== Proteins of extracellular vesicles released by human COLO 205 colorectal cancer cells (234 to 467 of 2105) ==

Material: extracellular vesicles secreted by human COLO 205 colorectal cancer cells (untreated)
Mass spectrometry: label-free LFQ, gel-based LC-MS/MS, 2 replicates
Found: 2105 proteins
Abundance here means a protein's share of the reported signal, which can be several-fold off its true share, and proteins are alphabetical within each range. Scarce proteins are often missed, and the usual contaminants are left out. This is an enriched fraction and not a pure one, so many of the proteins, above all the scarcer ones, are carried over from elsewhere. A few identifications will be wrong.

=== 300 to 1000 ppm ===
ABCC3 – ATP-binding cassette sub-family C member 3
ABCE1 – ATP-binding cassette sub-family E member 1
ACLY – ATP-citrate synthase
ACSL4 – Long-chain-fatty-acid--CoA ligase 4
ACTN1 – Alpha-actinin-1
ACTR2 – Actin-related protein 2
ACTR3 – Actin-related protein 3
ADAM9 – Disintegrin and metalloproteinase domain-containing protein 9
ADH5 – Alcohol dehydrogenase class-3
ALDOC – Fructose-bisphosphate aldolase C
ANXA7 – Annexin A7
AP2A1 – AP-2 complex subunit alpha-1
AP2M1 – AP-2 complex subunit mu
APLP2 – Amyloid beta precursor like protein 2
APOE – Apolipoprotein E
APP – Amyloid-beta precursor protein
ARPC1B – Actin-related protein 2/3 complex subunit 1B
ARPC2 – Actin-related protein 2/3 complex subunit 2
ARVCF – Splicing regulator ARVCF
AZGP1 – Zinc-alpha-2-glycoprotein
BAIAP2L1 – BAR/IMD domain-containing adapter protein 2-like 1
CAD – Multifunctional protein CAD
CAP1/CAP2 – Adenylyl cyclase-associated protein 1
CAPG – Macrophage-capping protein
CAPN7 – Calpain-7
CAPZA1 – F-actin-capping protein subunit alpha-1
CAPZB – F-actin-capping protein subunit beta
CCT6A – T-complex protein 1 subunit zeta
CD151 – CD151 antigen
CD44 – CD44 antigen
CD47 – Leukocyte surface antigen CD47
CD81 – CD81 antigen
CDC42/RHOJ/RHOQ – Cell division control protein 42 homolog
CDK1 – Cyclin-dependent kinase 1
CEACAM1/CEACAM8 – Cell adhesion molecule CEACAM1
CEMIP2 – Cell surface hyaluronidase CEMIP2
CHMP1B – Charged multivesicular body protein 1b
CHMP5 – Charged multivesicular body protein 5
CLIC4/CLIC2 – Chloride intracellular channel protein 4
CNP – 2',3'-cyclic-nucleotide 3'-phosphodiesterase
COL18A1 – Collagen alpha-1(XVIII) chain
COPA – Coatomer subunit alpha
COPB1 – Coatomer subunit beta
COPB2 – Coatomer subunit beta'
CORO1C/CORO6 – Coronin-1C
CPNE1 – Copine-1
CPNE3 – Copine-3
CTSD – Cathepsin D
CYRIB/CYRIA – CYFIP-related Rac1 interactor B
DARS1 – Aspartate--tRNA ligase, cytoplasmic
DDAH1 – N(G),N(G)-dimethylarginine dimethylaminohydrolase 1
DDX17 – Probable ATP-dependent RNA helicase DDX17
DDX21/DDX50 – Nucleolar RNA helicase 2
DDX39B – Spliceosome RNA helicase DDX39B
DHX15 – ATP-dependent RNA helicase DHX15
DNAJA2 – DnaJ homolog subfamily A member 2
DSP – Desmoplakin
EEF1D – Elongation factor 1-delta
EFNB1 – Ephrin-B1
EIF3A – Eukaryotic translation initiation factor 3 subunit A
EIF3B – Eukaryotic translation initiation factor 3 subunit B
EIF3C/EIF3CL – Eukaryotic translation initiation factor 3 subunit C
EPHB4/EPHA8 – Ephrin type-B receptor 4
EPS8 – Epidermal growth factor receptor kinase substrate 8
FLOT2 – Flotillin-2
GARS1 – Glycine--tRNA ligase
GCN1 – Stalled ribosome sensor GCN1
GFPT1 – Glutamine--fructose-6-phosphate aminotransferase [isomerizing] 1
GIPC1 – PDZ domain-containing protein GIPC1
GNA11 – Guanine nucleotide-binding protein subunit alpha-11
GNA13 – Guanine nucleotide-binding protein subunit alpha-13
GPC4/GPC6 – Glypican-4
H2AC6/H2AC25/H2AC4 – Histone H2A type 1-C
H2AZ2/H2AZ1 – Histone H2A.V
HNRNPA3 – Heterogeneous nuclear ribonucleoprotein A3
HNRNPF – Heterogeneous nuclear ribonucleoprotein F
HNRNPH1 – Heterogeneous nuclear ribonucleoprotein H
HNRNPM – Heterogeneous nuclear ribonucleoprotein M
HS3ST1 – Heparan sulfate glucosamine 3-O-sulfotransferase 1
HSPA4 – Heat shock 70 kDa protein 4
HSPB1 – Heat shock protein beta-1
HSPD1 – 60 kDa heat shock protein, mitochondrial
HSPH1 – Heat shock protein 105 kDa
HYOU1/TEX15 – Hypoxia up-regulated protein 1
IARS1 – Isoleucine--tRNA ligase, cytoplasmic
IDH1 – Isocitrate dehydrogenase [NADP] cytoplasmic
IGSF3 – Immunoglobulin superfamily member 3
ILF3 – Interleukin enhancer-binding factor 3
IPO5 – Importin-5
ITGA1 – Integrin alpha-1
ITGB5 – Integrin beta-5
KIF5B/KIF5A – Kinesin-1 heavy chain
KLK10 – Kallikrein-10
KLK6 – Kallikrein-6
LAMP1 – Lysosome-associated membrane glycoprotein 1
LARS1 – Leucine--tRNA ligase, cytoplasmic
LDLR – Low-density lipoprotein receptor
LGALS3 – Galectin-3
LIMA1 – LIM domain and actin-binding protein 1
LLGL2 – LLGL scribble cell polarity complex component 2
LRATD2 – Protein LRATD2
MACROH2A1 – Core histone macro-H2A.1
MARCKS – Myristoylated alanine-rich C-kinase substrate
MARCKSL1 – MARCKS-related protein
MCM7 – DNA replication licensing factor MCM7
MDH1 – Malate dehydrogenase, cytoplasmic
MYL6 – Myosin light polypeptide 6
MYO18A – Unconventional myosin-XVIIIa
MYO1B – Unconventional myosin-Ib
MYO1D/MYO1G – Unconventional myosin-Id
MYOF – Myoferlin
NAPA – Alpha-soluble NSF attachment protein
NCKAP1/NCKAP1L – Nck-associated protein 1
NHERF1 – Na(+)/H(+) exchange regulatory cofactor NHE-RF1
NME2 – Nucleoside diphosphate kinase B
NONO – Non-POU domain-containing octamer-binding protein
NOP56 – Nucleolar protein 56
NOP58 – Nucleolar protein 58
NOSTRIN – Nostrin
NPEPPS/NPEPPSL1 – Puromycin-sensitive aminopeptidase
NPNT – Nephronectin
NUCB1 – Nucleobindin-1
NUDC – Nuclear migration protein nudC
NUMA1 – Nuclear mitotic apparatus protein 1
PA2G4 – Proliferation-associated protein 2G4
PABPC1/PABPC3/PABPC5 – Polyadenylate-binding protein 1
PAICS – Bifunctional phosphoribosylaminoimidazole carboxylase/phosphoribosylaminoimidazole succinocarboxamide synthetase
PARP1 – Poly [ADP-ribose] polymerase 1
PCBP1/PCBP4 – Poly(rC)-binding protein 1
PFKP – ATP-dependent 6-phosphofructokinase, platelet type
PFN1 – Profilin-1
PGAM1/PGAM4/PGAM2 – Phosphoglycerate mutase 1
PGD – 6-phosphogluconate dehydrogenase, decarboxylating
PHGDH – D-3-phosphoglycerate dehydrogenase
PLOD1 – Procollagen-lysine,2-oxoglutarate 5-dioxygenase 1
PLOD3 – Multifunctional procollagen lysine hydroxylase and glycosyltransferase LH3
POTEE/POTEKP – POTE ankyrin domain family member E
PPP2R1A – Serine/threonine-protein phosphatase 2A 65 kDa regulatory subunit A alpha isoform
PRDX2 – Peroxiredoxin-2
PRDX6 – Peroxiredoxin-6
PRMT1 – Protein arginine N-methyltransferase 1
PRSS23 – Serine protease 23
PSAP – Prosaposin
PSAT1 – Phosphoserine aminotransferase
PSMC2 – 26S proteasome regulatory subunit 7
PSMD11 – 26S proteasome non-ATPase regulatory subunit 11
PSMD2 – 26S proteasome non-ATPase regulatory subunit 2
PTK7 – Inactive tyrosine-protein kinase 7
PTPRF – Receptor-type tyrosine-protein phosphatase F
PTPRK – Receptor-type tyrosine-protein phosphatase kappa
PVR – Poliovirus receptor
QSOX1 – Sulfhydryl oxidase 1
RAB7A – Ras-related protein Rab-7a
RAD50 – DNA repair protein RAD50
RALY – RNA-binding protein Raly
RARS1 – Arginine--tRNA ligase, cytoplasmic
RCC2 – Protein RCC2
RP2 – Protein XRP2
RPL12 – Large ribosomal subunit protein uL11
RPL6 – Large ribosomal subunit protein eL6
RPL8 – Large ribosomal subunit protein uL2
RPLP0/RPLP0P6 – Large ribosomal subunit protein uL10
RPS11 – Small ribosomal subunit protein uS17
RPS16 – Small ribosomal subunit protein uS9
RRAS – Ras-related protein R-Ras
SARS1 – Serine--tRNA ligase, cytoplasmic
SCAMP3 – Secretory carrier-associated membrane protein 3
SCRIB – Protein scribble homolog
SDCBP2 – Syntenin-2
SEPTIN2 – Septin-2
SEPTIN7/SEPTIN14 – Septin-7
SEPTIN9 – Septin-9
SERINC1 – Serine incorporator 1
SERINC5 – Serine incorporator 5
SF3B1 – Splicing factor 3B subunit 1
SF3B3 – Splicing factor 3B subunit 3
SFPQ – Splicing factor, proline- and glutamine-rich
SLC16A3 – Monocarboxylate transporter 4
SLC44A2 – Choline transporter-like protein 2
SNRNP200 – U5 small nuclear ribonucleoprotein 200 kDa helicase
SNRPD2 – Small nuclear ribonucleoprotein Sm D2
SRI – Sorcin
ST13/ST13P5/ST13P4 – Hsc70-interacting protein
ST3GAL1 – CMP-N-acetylneuraminate-beta-galactosamide-alpha-2,3-sialyltransferase 1
STAMBP – STAM-binding protein
STRAP – Serine-threonine kinase receptor-associated protein
STX4 – Syntaxin-4
SYNCRIP – Heterogeneous nuclear ribonucleoprotein Q
TARS1/TARS2 – Threonine--tRNA ligase 1, cytoplasmic
THBS1 – Thrombospondin-1
TLN1 – Talin-1
TOP1/TOP1MT – DNA topoisomerase 1
TSPAN8 – Tetraspanin-8
UGDH – UDP-glucose 6-dehydrogenase
UTRN – Utrophin
VARS1 – Valine--tRNA ligase
VASP – Vasodilator-stimulated phosphoprotein
VCL – Vinculin
VPS35 – Vacuolar protein sorting-associated protein 35
VPS37B – Vacuolar protein sorting-associated protein 37B
VPS4A – Vacuolar protein sorting-associated protein 4A
VTA1 – Vacuolar protein sorting-associated protein VTA1 homolog
YWHAQ – 14-3-3 protein theta

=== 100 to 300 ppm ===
ASNS – Asparagine synthetase [glutamine-hydrolyzing]
CD276 – CD276 antigen
CD59 – CD59 glycoprotein
CPD – Carboxypeptidase D
CSNK2A1/CSNK2A3 – Casein kinase II subunit alpha
CTSZ – Cathepsin Z
DDX5 – Probable ATP-dependent RNA helicase DDX5
EIF2S3/EIF2S3B – Eukaryotic translation initiation factor 2 subunit 3
EIF4A3 – Eukaryotic initiation factor 4A-III
EPPK1 – Epiplakin
FUS – RNA-binding protein FUS
HNRNPR – Heterogeneous nuclear ribonucleoprotein R
HNRNPUL1 – Heterogeneous nuclear ribonucleoprotein U-like protein 1
ILF2 – Interleukin enhancer-binding factor 2
MAT2A – S-adenosylmethionine synthase isoform type-2
MCM3 – DNA replication licensing factor MCM3
PARK7 – Parkinson disease protein 7
PRPF8 – Pre-mRNA-processing-splicing factor 8
PSMA6 – Proteasome subunit alpha type-6
PSMC6 – 26S proteasome regulatory subunit 10B
RPL10/RPL10L – Large ribosomal subunit protein uL16
RPL11 – Large ribosomal subunit protein uL5
RPL13 – Large ribosomal subunit protein eL13
RPS18 – Small ribosomal subunit protein uS13
S100A10 – Protein S100-A10
S100A6 – Protein S100-A6
SLC44A1 – Choline transporter-like protein 1
SMC1A – Structural maintenance of chromosomes protein 1A
SNTB1 – Beta-1-syntrophin
TRIM28 – Transcription intermediary factor 1-beta
USO1/DENND4C – General vesicular transport factor p115